VTC2 (Vacuolar transporter chaperone complex subunit 2) in Saccharomyces cerevisiae

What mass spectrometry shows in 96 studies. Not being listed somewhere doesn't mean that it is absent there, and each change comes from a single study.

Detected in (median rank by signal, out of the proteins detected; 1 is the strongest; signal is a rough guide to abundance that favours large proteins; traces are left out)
meiotic cells — #430 of 2600 (1 study)
cultured cells — #690 of 3000 (81 studies, middle half 500 to 940)
colonies — #1300 of 2500 (1 study)

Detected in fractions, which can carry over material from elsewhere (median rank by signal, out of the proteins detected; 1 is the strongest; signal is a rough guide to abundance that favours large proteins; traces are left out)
cultured cells, vacuolar membrane — #23 of 2600 (1 study)
cultured cells, carbonate-washed membranes — #34 of 2900 (1 study)
cultured cells, ER membranes, Elo3 immunoisolation — #43 of 2100 (1 study)
cultured cells, vacuoles — #50 of 1600 (4 studies, 19 to 62)
cultured cells, crude membranes — #160 of 3500 (1 study)
cultured cells, ER membranes, Rtn1 immunoisolation — #220 of 1600 (1 study)
cultured cells, insoluble fraction — #370 of 3000 (2 studies, 270 to 470)
cultured cells, 6,000 g pellet — #430 of 4000 (1 study)
cultured cells, chromatin — #600 of 4300 (2 studies, 600 to 610)
cultured cells, 3,000 g pellet — #750 of 3900 (1 study)
cultured cells, 12,000 g pellet — #760 of 3600 (1 study)
cultured cells, mitochondria — #770 of 3500 (2 studies, 690 to 850)
cultured cells, ribosomes — #570 of 1900 (1 study)
cultured cells, 1,000 g pellet — #840 of 3900 (1 study)

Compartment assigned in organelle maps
vacuole — yeast cells

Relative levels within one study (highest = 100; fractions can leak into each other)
fractions of cultured cells: carbonate-washed membranes 100, ER membranes, Rtn1 immunoisolation 74, crude membranes 42, whole 17
fractions of cultured cells: 6,000 g pellet 100, 3,000 g pellet 58, 1,000 g pellet 51, 12,000 g pellet 41, down to 78,000 g pellet 1

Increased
nitrogen limitation (C/N 30) vs carbon limitation [Saccharomyces cerevisiae chemostat cultures at dilution rate 0.2 per hour]: 1.9x (n=2)
nitrogen limitation (C/N 50) vs carbon limitation [Saccharomyces cerevisiae chemostat cultures at dilution rate 0.2 per hour]: 2.1x (n=2)
nitrogen limitation (C/N 115) vs carbon limitation [Saccharomyces cerevisiae chemostat cultures at dilution rate 0.2 per hour]: 1.9x (n=2)
Zeocin vs untreated, in wild-type cells [chromatin fraction of alpha-factor G1-arrested Saccharomyces cerevisiae cells]: 1.4x (n=3)
10 h vs 0 h in sporulation medium [diploid SK1 budding yeast cells]: 1.6x (n=3)

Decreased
46 °C for 30 min vs 25 °C [soluble fraction of Saccharomyces cerevisiae cultures]: quantified only in 25 °C (n=3)
42 °C for 60 min vs 25 °C, Hsf1-depleted Msn2/4-deleted cells [Saccharomyces cerevisiae cells]: 2.4x (n=3)
ubc4 deletion vs wild type [exponentially growing Saccharomyces cerevisiae W303 cells in YEPD medium at 25 °C]: 1.3x (n=3)
pho81 deletion vs wild type, both under phosphate starvation [Saccharomyces cerevisiae W303-derived yeast cells]: 4x (n=3)
atg13 pho81 double deletion vs wild type, both under phosphate starvation [Saccharomyces cerevisiae W303-derived yeast cells]: 4.3x (n=3)
desiccated and rehydrated soluble fraction vs total lysate [clarified lysate of Saccharomyces cerevisiae BY4742 cells from log-phase culture]: 4.1x (n=3)
37 °C vs 23 °C in wild type [mitochondria isolated from Saccharomyces cerevisiae YPH499 cells]: 1.6x (n=4)

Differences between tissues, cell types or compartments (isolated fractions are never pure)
Elo3-isolated ER membranes vs whole cell lysate [Saccharomyces cerevisiae cells expressing Elo3 bait grown in SCD complete medium]: 7.9x higher (n=3)
Rtn1-isolated ER membranes vs whole cell lysate [Saccharomyces cerevisiae cells expressing Rtn1 bait grown in SCD complete medium]: 7.8x higher (n=3)

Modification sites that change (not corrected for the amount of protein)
S182 phosphorylation (P43585): rapamycin for 1 h vs untreated, in npr1 deletion cells [Saccharomyces cerevisiae cells grown in synthetic dextrose complete medium]: 2.3x lower (n=3)
S182 phosphorylation (P43585): 8 days of starvation vs exponential growth, both untreated [Saccharomyces cerevisiae cells grown in SD medium]: quantified only in exponential untreated (n=3)
S182 phosphorylation (P43585): starvation vs exponential growth [Saccharomyces cerevisiae BY4741 cells]: quantified only in Exponential (n=2)
S187 phosphorylation (P43585): rapamycin for 1 h vs untreated, in npr1 deletion cells [Saccharomyces cerevisiae cells grown in synthetic dextrose complete medium]: 28x lower (n=3)
S187 phosphorylation (P43585): 8 days of starvation vs exponential growth, both untreated [Saccharomyces cerevisiae cells grown in SD medium]: quantified only in exponential untreated (n=3)
S187 phosphorylation (P43585): nitrogen starvation vs exponential growth, wild type [Saccharomyces cerevisiae wild-type cells grown in synthetic dextrose complete medium]: 1.8x lower (n=6)
S187 phosphorylation (P43585): starvation vs exponential growth [Saccharomyces cerevisiae BY4741 cells]: quantified only in Exponential (n=2)
S193 phosphorylation (P43585): rapamycin for 1 h vs untreated, in npr1 deletion cells [Saccharomyces cerevisiae cells grown in synthetic dextrose complete medium]: 14x lower (n=3)
S193 phosphorylation (P43585): nitrogen starvation vs exponential growth, wild type [Saccharomyces cerevisiae wild-type cells grown in synthetic dextrose complete medium]: 1.8x lower (n=6)
S193 phosphorylation (P43585): starvation vs exponential growth [Saccharomyces cerevisiae BY4741 cells]: 19x lower (n=2)
S196 phosphorylation (P43585): rapamycin for 1 h vs untreated, in npr1 deletion cells [Saccharomyces cerevisiae cells grown in synthetic dextrose complete medium]: 2x lower (n=3)
S196 phosphorylation (P43585): starvation vs exponential growth [Saccharomyces cerevisiae BY4741 cells]: 3x lower (n=2)
S490 phosphorylation (P43585): starvation vs exponential growth [Saccharomyces cerevisiae BY4741 cells]: 22x higher (n=2)
S583 phosphorylation (P43585): nitrogen starvation vs exponential growth, wild type [Saccharomyces cerevisiae wild-type cells grown in synthetic dextrose complete medium]: 5.3x lower (n=6)
S583 phosphorylation (P43585): starvation vs exponential growth [Saccharomyces cerevisiae BY4741 cells]: 9.9x lower (n=2)
S615 phosphorylation (P43585): starvation vs exponential growth [Saccharomyces cerevisiae BY4741 cells]: 1.9x lower (n=2)
S616 phosphorylation (P43585): 8 days of starvation vs exponential growth, both untreated [Saccharomyces cerevisiae cells grown in SD medium]: 6.2x higher (n=3)
S616 phosphorylation (P43585): starvation vs exponential growth [Saccharomyces cerevisiae BY4741 cells]: 2.1x lower (n=2)
S657 phosphorylation (P43585): starvation vs exponential growth [Saccharomyces cerevisiae BY4741 cells]: 2.7x lower (n=2)
T620 phosphorylation (P43585): starvation vs exponential growth [Saccharomyces cerevisiae BY4741 cells]: 2.9x higher (n=2)